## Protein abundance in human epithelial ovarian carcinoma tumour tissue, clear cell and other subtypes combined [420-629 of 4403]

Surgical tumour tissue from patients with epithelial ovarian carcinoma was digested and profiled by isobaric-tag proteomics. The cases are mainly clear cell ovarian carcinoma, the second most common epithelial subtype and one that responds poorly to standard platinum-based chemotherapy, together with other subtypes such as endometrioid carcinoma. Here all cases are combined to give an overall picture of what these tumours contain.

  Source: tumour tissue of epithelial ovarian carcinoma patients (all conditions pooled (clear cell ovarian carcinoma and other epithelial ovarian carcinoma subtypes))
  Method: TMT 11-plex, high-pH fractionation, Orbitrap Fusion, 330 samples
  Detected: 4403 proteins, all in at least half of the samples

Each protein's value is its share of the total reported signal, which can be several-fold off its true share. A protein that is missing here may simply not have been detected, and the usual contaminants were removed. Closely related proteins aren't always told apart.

| symbol | accession | protein | share (%) | detected in |
| --- | --- | --- | --- | --- |
| TNXB | P22105 | Tenascin-X | 0.049 | 330/330 |
| SEPTIN2 | Q15019 | Septin-2 | 0.048 | 330/330 |
| DDOST | P39656 | Dolichyl-diphosphooligosaccharide--protein glycosyltransferase 48 kDa subunit | 0.048 | 330/330 |
| MYO1C | O00159 | Unconventional myosin-Ic | 0.048 | 330/330 |
| SSB | P05455 | Lupus La protein | 0.048 | 330/330 |
| ALDH6A1 | Q02252 | Methylmalonate-semialdehyde/malonate-semialdehyde dehydrogenase [acylating], mitochondrial | 0.048 | 330/330 |
| RAB11B | Q15907 | Ras-related protein Rab-11B | 0.048 | 330/330 |
| RPL10 | P27635 | Large ribosomal subunit protein uL16 | 0.048 | 330/330 |
| TXNDC5 | Q8NBS9 | Thioredoxin domain-containing protein 5 | 0.048 | 330/330 |
| WARS1 | P23381 | Tryptophan--tRNA ligase, cytoplasmic | 0.048 | 330/330 |
| S100A9 | P06702 | Protein S100-A9 | 0.048 | 330/330 |
| SLC25A13 | Q9UJS0 | Electrogenic aspartate/glutamate antiporter SLC25A13, mitochondrial | 0.048 | 330/330 |
| SEC31A | O94979 | Protein transport protein Sec31A | 0.048 | 330/330 |
| MYL12B | O14950 | Myosin regulatory light chain 12B | 0.047 | 330/330 |
| CSE1L | P55060 | Exportin-2 | 0.047 | 330/330 |
| KPNB1 | Q14974 | Importin subunit beta-1 | 0.047 | 330/330 |
| SYNCRIP | O60506 | Heterogeneous nuclear ribonucleoprotein Q | 0.047 | 330/330 |
| TPR | P12270 | Nucleoprotein TPR | 0.047 | 330/330 |
| RPS25 | P62851 | Small ribosomal subunit protein eS25 | 0.047 | 330/330 |
| ARF3 | P61204 | ADP-ribosylation factor 3 | 0.046 | 310/330 |
| ATP5PO | P48047 | ATP synthase peripheral stalk subunit OSCP, mitochondrial | 0.046 | 330/330 |
| HNRNPF | P52597 | Heterogeneous nuclear ribonucleoprotein F | 0.046 | 330/330 |
| H1-2 | P16403 | Histone H1.2 | 0.046 | 330/330 |
| SEPTIN7 | Q16181 | Septin-7 | 0.046 | 330/330 |
| COL4A1 | P02462 | Collagen alpha-1(IV) chain | 0.046 | 330/330 |
| CTSB | P07858 | Cathepsin B | 0.046 | 330/330 |
| TMED10 | P49755 | Transmembrane emp24 domain-containing protein 10 | 0.045 | 330/330 |
| CALM3 | P0DP25 | Calmodulin-3 | 0.045 | 330/330 |
| RANBP2 | P49792 | E3 SUMO-protein ligase RanBP2 | 0.045 | 330/330 |
| RPS7 | P62081 | Small ribosomal subunit protein eS7 | 0.045 | 330/330 |
| S100A8 | P05109 | Protein S100-A8 | 0.045 | 330/330 |
| TUBA4A | P68366 | Tubulin alpha-4A chain | 0.045 | 330/330 |
| APOH | P02749 | Beta-2-glycoprotein 1 | 0.044 | 330/330 |
| YWHAB | P31946 | 14-3-3 protein beta/alpha | 0.044 | 330/330 |
| APOE | P02649 | Apolipoprotein E | 0.044 | 330/330 |
| FKBP4 | Q02790 | Peptidyl-prolyl cis-trans isomerase FKBP4 | 0.044 | 330/330 |
| CDC42 | P60953 | Cell division control protein 42 homolog | 0.044 | 330/330 |
| HSD17B4 | P51659 | Peroxisomal multifunctional enzyme type 2 | 0.044 | 330/330 |
| PRELP | P51888 | Prolargin | 0.044 | 330/330 |
| ASPH | Q12797 | Aspartyl/asparaginyl beta-hydroxylase | 0.044 | 330/330 |
| FTL | P02792 | Ferritin light chain | 0.044 | 330/330 |
| RPL19 | P84098 | Large ribosomal subunit protein eL19 | 0.044 | 330/330 |
| CAD | P27708 | Multifunctional protein CAD | 0.044 | 330/330 |
| CRYAB | P02511 | Alpha-crystallin B chain | 0.044 | 330/330 |
| SNX2 | O60749 | Sorting nexin-2 | 0.044 | 330/330 |
| RPL35A | P18077 | Large ribosomal subunit protein eL33 | 0.044 | 330/330 |
| ANXA3 | P12429 | Annexin A3 | 0.044 | 330/330 |
| AHSG | P02765 | Alpha-2-HS-glycoprotein | 0.043 | 330/330 |
| PSMA6 | P60900 | Proteasome subunit alpha type-6 | 0.043 | 330/330 |
| AOC1 | P19801 | Diamine oxidase [copper-containing] | 0.043 | 330/330 |
| ARCN1 | P48444 | Coatomer subunit delta | 0.043 | 330/330 |
| RPL31 | P62899 | Large ribosomal subunit protein eL31 | 0.043 | 330/330 |
| LRRC59 | Q96AG4 | Leucine-rich repeat-containing protein 59 | 0.043 | 330/330 |
| CAT | P04040 | Catalase | 0.043 | 330/330 |
| RPS14 | P62263 | Small ribosomal subunit protein uS11 | 0.043 | 330/330 |
| HSD17B10 | Q99714 | 3-hydroxyacyl-CoA dehydrogenase type-2 | 0.043 | 330/330 |
| PPA1 | Q15181 | Inorganic pyrophosphatase | 0.043 | 330/330 |
| ST13 | P50502 | Hsc70-interacting protein | 0.043 | 330/330 |
| YWHAG | P61981 | 14-3-3 protein gamma | 0.042 | 330/330 |
| EPPK1 | P58107 | Epiplakin | 0.042 | 330/330 |
| GSTM3 | P21266 | Glutathione S-transferase Mu 3 | 0.042 | 330/330 |
| PSMA7 | O14818 | Proteasome subunit alpha type-7 | 0.042 | 330/330 |
| HMGA1 | P17096 | High mobility group protein HMG-I/HMG-Y | 0.042 | 330/330 |
| LONP1 | P36776 | Lon protease homolog, mitochondrial | 0.042 | 330/330 |
| SRSF6 | Q13247 | Serine/arginine-rich splicing factor 6 | 0.042 | 330/330 |
| SET | Q01105 | Protein SET | 0.042 | 330/330 |
| DLST | P36957 | Dihydrolipoyllysine-residue succinyltransferase component of 2-oxoglutarate dehydrogenase complex, mitochondrial | 0.042 | 330/330 |
| SAMHD1 | Q9Y3Z3 | Deoxynucleoside triphosphate triphosphohydrolase SAMHD1 | 0.042 | 330/330 |
| VAT1 | Q99536 | Synaptic vesicle membrane protein VAT-1 homolog | 0.041 | 330/330 |
| NOP56 | O00567 | Nucleolar protein 56 | 0.041 | 330/330 |
| RPS20 | P60866 | Small ribosomal subunit protein uS10 | 0.041 | 330/330 |
| H2AX | P16104 | Histone H2AX | 0.041 | 330/330 |
| EPB41L2 | O43491 | Band 4.1-like protein 2 | 0.041 | 330/330 |
| C4BPA | P04003 | C4b-binding protein alpha chain | 0.041 | 330/330 |
| VPS35 | Q96QK1 | Vacuolar protein sorting-associated protein 35 | 0.041 | 330/330 |
| RPL9 | P32969 | Large ribosomal subunit protein uL6 | 0.041 | 330/330 |
| ESYT1 | Q9BSJ8 | Extended synaptotagmin-1 | 0.041 | 330/330 |
| RTCB | Q9Y3I0 | RNA-splicing ligase RtcB homolog | 0.041 | 330/330 |
| ETFA | P13804 | Electron transfer flavoprotein subunit alpha, mitochondrial | 0.041 | 330/330 |
| PAICS | P22234 | Bifunctional phosphoribosylaminoimidazole carboxylase/phosphoribosylaminoimidazole succinocarboxamide synthetase | 0.041 | 330/330 |
| COPB1 | P53618 | Coatomer subunit beta | 0.04 | 330/330 |
| LMAN2 | Q12907 | Vesicular integral-membrane protein VIP36 | 0.04 | 330/330 |
| LCP1 | P13796 | Plastin-2 | 0.04 | 330/330 |
| EIF3CL | B5ME19 | Eukaryotic translation initiation factor 3 subunit C-like protein | 0.04 | 330/330 |
| UGGT1 | Q9NYU2 | UDP-glucose:glycoprotein glucosyltransferase 1 | 0.04 | 330/330 |
| NAMPT | P43490 | Nicotinamide phosphoribosyltransferase | 0.04 | 330/330 |
| USP5 | P45974 | Ubiquitin carboxyl-terminal hydrolase 5 | 0.04 | 330/330 |
| PSMD3 | O43242 | 26S proteasome non-ATPase regulatory subunit 3 | 0.04 | 330/330 |
| KHDRBS1 | Q07666 | KH domain-containing, RNA-binding, signal transduction-associated protein 1 | 0.04 | 330/330 |
| IMPDH2 | P12268 | Inosine-5'-monophosphate dehydrogenase 2 | 0.04 | 330/330 |
| RSL1D1 | O76021 | Ribosomal L1 domain-containing protein 1 | 0.04 | 330/330 |
| GNAI2 | P04899 | Guanine nucleotide-binding protein G(i) subunit alpha-2 | 0.04 | 330/330 |
| SELENBP1 | Q13228 | Methanethiol oxidase | 0.04 | 330/330 |
| SF3B2 | Q13435 | Splicing factor 3B subunit 2 | 0.039 | 330/330 |
| RBM14 | Q96PK6 | RNA-binding protein 14 | 0.039 | 330/330 |
| NSF | P46459 | Vesicle-fusing ATPase | 0.039 | 330/330 |
| ESD | P10768 | S-formylglutathione hydrolase | 0.039 | 330/330 |
| GTF2I | P78347 | General transcription factor II-I | 0.039 | 330/330 |
| A1BG | P04217 | Alpha-1B-glycoprotein | 0.039 | 330/330 |
| EIF5A | P63241 | Eukaryotic translation initiation factor 5A-1 | 0.039 | 330/330 |
| DNM2 | P50570 | Dynamin-2 | 0.039 | 330/330 |
| RPSA | P08865 | Small ribosomal subunit protein uS2 | 0.039 | 330/330 |
| AK2 | P54819 | Adenylate kinase 2, mitochondrial | 0.039 | 330/330 |
| IARS2 | Q9NSE4 | Isoleucine--tRNA ligase, mitochondrial | 0.039 | 330/330 |
| ALDH1A1 | P00352 | Aldehyde dehydrogenase 1A1 | 0.039 | 330/330 |
| HRG | P04196 | Histidine-rich glycoprotein | 0.039 | 330/330 |
| CAPG | P40121 | Macrophage-capping protein | 0.039 | 330/330 |
| FBL | P22087 | rRNA 2'-O-methyltransferase fibrillarin | 0.038 | 330/330 |
| ETFB | P38117 | Electron transfer flavoprotein subunit beta | 0.038 | 330/330 |
| ACAT1 | P24752 | Acetyl-CoA acetyltransferase, mitochondrial | 0.038 | 330/330 |
| ERP29 | P30040 | Endoplasmic reticulum resident protein 29 | 0.038 | 330/330 |
| ARHGAP1 | Q07960 | Rho GTPase-activating protein 1 | 0.038 | 330/330 |
| UQCRC1 | P31930 | Cytochrome b-c1 complex subunit 1, mitochondrial | 0.038 | 330/330 |
| APEX1 | P27695 | DNA repair nuclease/redox regulator APEX1 | 0.038 | 330/330 |
| ACO1 | P21399 | Cytoplasmic aconitate hydratase | 0.038 | 330/330 |
| EFTUD2 | Q15029 | 116 kDa U5 small nuclear ribonucleoprotein component | 0.038 | 330/330 |
| RPL37 | P61927 | Large ribosomal subunit protein eL37 | 0.038 | 330/330 |
| HMGN1 | P05114 | Non-histone chromosomal protein HMG-14 | 0.038 | 330/330 |
| PTGES3 | Q15185 | Prostaglandin E synthase 3 | 0.037 | 330/330 |
| AARS1 | P49588 | Alanine--tRNA ligase, cytoplasmic | 0.037 | 330/330 |
| EIF2S1 | P05198 | Eukaryotic translation initiation factor 2 subunit 1 | 0.037 | 330/330 |
| C5 | P01031 | Complement C5 | 0.037 | 330/330 |
| APOA4 | P06727 | Apolipoprotein A-IV | 0.037 | 330/330 |
| STT3A | P46977 | Dolichyl-diphosphooligosaccharide--protein glycosyltransferase subunit STT3A | 0.037 | 330/330 |
| SNRNP70 | P08621 | U1 small nuclear ribonucleoprotein 70 kDa | 0.037 | 330/330 |
| MYO6 | Q9UM54 | Unconventional myosin-VI | 0.037 | 330/330 |
| LAMA4 | Q16363 | Laminin subunit alpha-4 | 0.037 | 330/330 |
| STAT1 | P42224 | Signal transducer and activator of transcription 1-alpha/beta | 0.036 | 330/330 |
| GPD2 | P43304 | Glycerol-3-phosphate dehydrogenase, mitochondrial | 0.036 | 330/330 |
| PDLIM5 | Q96HC4 | PDZ and LIM domain protein 5 | 0.036 | 330/330 |
| sp | sp |  | 0.036 | 330/330 |
| RUVBL1 | Q9Y265 | RuvB-like 1 | 0.036 | 330/330 |
| RPS24 | P62847 | Small ribosomal subunit protein eS24 | 0.036 | 330/330 |
| CSTB | P04080 | Cystatin-B | 0.036 | 330/330 |
| RNPEP | Q9H4A4 | Aminopeptidase B | 0.036 | 330/330 |
| ANXA7 | P20073 | Annexin A7 | 0.036 | 330/330 |
| ANP32A | P39687 | Acidic leucine-rich nuclear phosphoprotein 32 family member A | 0.035 | 330/330 |
| MACROH2A2 | Q9P0M6 | Core histone macro-H2A.2 | 0.035 | 330/330 |
| MTDH | Q86UE4 | Protein LYRIC | 0.035 | 330/330 |
| RPS12 | P25398 | Small ribosomal subunit protein eS12 | 0.035 | 330/330 |
| SF3B3 | Q15393 | Splicing factor 3B subunit 3 | 0.035 | 330/330 |
| HBD | P02042 | Hemoglobin subunit delta | 0.035 | 330/330 |
| AEBP1 | Q8IUX7 | Adipocyte enhancer-binding protein 1 | 0.035 | 330/330 |
| COX4I1 | P13073 | Cytochrome c oxidase subunit 4 isoform 1, mitochondrial | 0.034 | 330/330 |
| EFEMP1 | Q12805 | EGF-containing fibulin-like extracellular matrix protein 1 | 0.034 | 330/330 |
| SPON1 | Q9HCB6 | Spondin-1 | 0.034 | 330/330 |
| PSMD11 | O00231 | 26S proteasome non-ATPase regulatory subunit 11 | 0.034 | 330/330 |
| TOMM70 | O94826 | Mitochondrial import receptor subunit TOM70 | 0.034 | 330/330 |
| ERP44 | Q9BS26 | Endoplasmic reticulum resident protein 44 | 0.034 | 330/330 |
| HM13 | Q8TCT9 | Signal peptide peptidase | 0.034 | 330/330 |
| GLG1 | Q92896 | Golgi apparatus protein 1 | 0.034 | 330/330 |
| IGHG4 | P01861 | Immunoglobulin heavy constant gamma 4 | 0.034 | 330/330 |
| YWHAH | Q04917 | 14-3-3 protein eta | 0.034 | 330/330 |
| AP2A1 | O95782 | AP-2 complex subunit alpha-1 | 0.034 | 330/330 |
| RPL30 | P62888 | Large ribosomal subunit protein eL30 | 0.033 | 330/330 |
| PSMA3 | P25788 | Proteasome subunit alpha type-3 | 0.033 | 330/330 |
| NNT | Q13423 | NAD(P) transhydrogenase, mitochondrial | 0.033 | 330/330 |
| ARPC1B | O15143 | Actin-related protein 2/3 complex subunit 1B | 0.033 | 330/330 |
| EEF1B2 | P24534 | Elongation factor 1-beta | 0.033 | 330/330 |
| RAB5C | P51148 | Ras-related protein Rab-5C | 0.033 | 330/330 |
| NIBAN2 | Q96TA1 | Protein Niban 2 | 0.033 | 330/330 |
| PNP | P00491 | Purine nucleoside phosphorylase | 0.033 | 330/330 |
| ARHGDIA | P52565 | Rho GDP-dissociation inhibitor 1 | 0.033 | 330/330 |
| GARS1 | P41250 | Glycine--tRNA ligase | 0.033 | 330/330 |
| DDB1 | Q16531 | DNA damage-binding protein 1 | 0.033 | 330/330 |
| PRDX3 | P30048 | Thioredoxin-dependent peroxide reductase, mitochondrial | 0.033 | 330/330 |
| PML | P29590 | Protein PML | 0.033 | 330/330 |
| SUCLG2 | Q96I99 | Succinate--CoA ligase [GDP-forming] subunit beta, mitochondrial | 0.033 | 330/330 |
| PDHA1 | P08559 | Pyruvate dehydrogenase E1 component subunit alpha, somatic form, mitochondrial | 0.033 | 330/330 |
| FUS | P35637 | RNA-binding protein FUS | 0.033 | 330/330 |
| NDUFS1 | P28331 | NADH-ubiquinone oxidoreductase 75 kDa subunit, mitochondrial | 0.033 | 330/330 |
| HUWE1 | Q7Z6Z7 | E3 ubiquitin-protein ligase HUWE1 | 0.033 | 330/330 |
| YWHAQ | P27348 | 14-3-3 protein theta | 0.033 | 330/330 |
| CORO1B | Q9BR76 | Coronin-1B | 0.033 | 330/330 |
| MCCC2 | Q9HCC0 | Methylcrotonoyl-CoA carboxylase beta chain, mitochondrial | 0.033 | 330/330 |
| U2AF2 | P26368 | Splicing factor U2AF 65 kDa subunit | 0.033 | 330/330 |
| RPL17 | P18621 | Large ribosomal subunit protein uL22 | 0.033 | 330/330 |
| APRT | P07741 | Adenine phosphoribosyltransferase | 0.033 | 330/330 |
| AKR1B1 | P15121 | Aldo-keto reductase family 1 member B1 | 0.033 | 330/330 |
| AFG3L2 | Q9Y4W6 | Mitochondrial inner membrane m-AAA protease component AFG3L2 | 0.033 | 330/330 |
| HNRNPUL1 | Q9BUJ2 | Heterogeneous nuclear ribonucleoprotein U-like protein 1 | 0.032 | 330/330 |
| RPL14 | P50914 | Large ribosomal subunit protein eL14 | 0.032 | 330/330 |
| MOGS | Q13724 | Mannosyl-oligosaccharide glucosidase | 0.032 | 330/330 |
| HNRNPA0 | Q13151 | Heterogeneous nuclear ribonucleoprotein A0 | 0.032 | 330/330 |
| ZYX | Q15942 | Zyxin | 0.032 | 330/330 |
| THRAP3 | Q9Y2W1 | Thyroid hormone receptor-associated protein 3 | 0.032 | 330/330 |
| ERO1A | Q96HE7 | ERO1-like protein alpha | 0.032 | 330/330 |
| XPO1 | O14980 | Exportin-1 | 0.032 | 330/330 |
| CAPN2 | P17655 | Calpain-2 catalytic subunit | 0.032 | 330/330 |
| SUB1 | P53999 | Activated RNA polymerase II transcriptional coactivator p15 | 0.032 | 330/330 |
| LRP1 | Q07954 | Prolow-density lipoprotein receptor-related protein 1 | 0.032 | 330/330 |
| SEC22B | O75396 | Vesicle-trafficking protein SEC22b | 0.032 | 330/330 |
| IARS1 | P41252 | Isoleucine--tRNA ligase, cytoplasmic | 0.032 | 330/330 |
| RPL26 | P61254 | Large ribosomal subunit protein uL24 | 0.032 | 330/330 |
| CYFIP1 | Q7L576 | Cytoplasmic FMR1-interacting protein 1 | 0.032 | 330/330 |
| PRKAR2A | P13861 | cAMP-dependent protein kinase type II-alpha regulatory subunit | 0.032 | 330/330 |
| PSMD2 | Q13200 | 26S proteasome non-ATPase regulatory subunit 2 | 0.032 | 330/330 |
| SEC24C | P53992 | Protein transport protein Sec24C | 0.032 | 330/330 |
| OGDH | Q02218 | 2-oxoglutarate dehydrogenase complex component E1 | 0.032 | 330/330 |
| RCN1 | Q15293 | Reticulocalbin-1 | 0.031 | 330/330 |
| PSMA1 | P25786 | Proteasome subunit alpha type-1 | 0.031 | 330/330 |
| NID1 | P14543 | Nidogen-1 | 0.031 | 330/330 |
| RAB2A | P61019 | Ras-related protein Rab-2A | 0.031 | 330/330 |
| QSOX1 | O00391 | Sulfhydryl oxidase 1 | 0.031 | 330/330 |
| ACTR2 | P61160 | Actin-related protein 2 | 0.031 | 330/330 |
| CAPS | Q13938 | Calcyphosin | 0.031 | 330/330 |
| TXN | P10599 | Thioredoxin | 0.031 | 330/330 |
| GAA | P10253 | Lysosomal alpha-glucosidase | 0.031 | 330/330 |
| ELAVL1 | Q15717 | ELAV-like protein 1 | 0.031 | 330/330 |
| NDRG1 | Q92597 | Protein NDRG1 | 0.031 | 330/330 |